**ZKSCAN3 (Zinc finger protein with KRAB and SCAN domains 3) in Homo sapiens**

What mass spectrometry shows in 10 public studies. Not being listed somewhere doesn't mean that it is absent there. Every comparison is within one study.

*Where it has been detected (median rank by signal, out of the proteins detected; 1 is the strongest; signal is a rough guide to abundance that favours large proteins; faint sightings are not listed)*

  D283 Med cells [#4500 of 9600 (1 study)]

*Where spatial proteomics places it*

  nucleus [NCI-H727 cells, HEK293 cells]
  nucleosol [NCI-H322 cells]

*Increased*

  covalent PIN1 inhibitor CL41 vs DMSO — cultured human cells — 1.4× (n=2)
  covalent PIN1 inhibitor CL71 vs DMSO — cultured human cells — 1.4× (n=2)
  covalent PIN1 inhibitor CL74 vs DMSO — cultured human cells — 1.4× (n=2)
  elesclomol with CuCl2 vs vehicle (DMSO) — human HT-1080 fibrosarcoma cells — 1.4× (n=3)
  passage 0 vs day 17 of differentiation — human induced pluripotent stem cells differentiated into keratinocytes in culture — quantified only in Passage 0 (n=5)
  long-term estrogen deprivation vs parental regular medium — human MCF7 breast cancer cells — 2.3× (n=3)

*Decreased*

  day 17 of differentiation vs day 0 — human induced pluripotent stem cells differentiated into keratinocytes in culture — quantified only in Day 0 (n=5)

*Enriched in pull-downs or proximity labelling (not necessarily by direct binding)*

  MAFG miniTurbo pull-down (DMSO) vs NLS-miniTurbo control — streptavidin pull-downs of biotinylated proteins from human HEK293T cells expressing miniTurbo fusions — quantified only in MAFG DMSO (n=2)
  C/EBPα p30-BirA vs BirA alone — neutravidin pull-downs of biotinylated proteins from human NB4 cells expressing BirA ligase — 3.7× (n=4)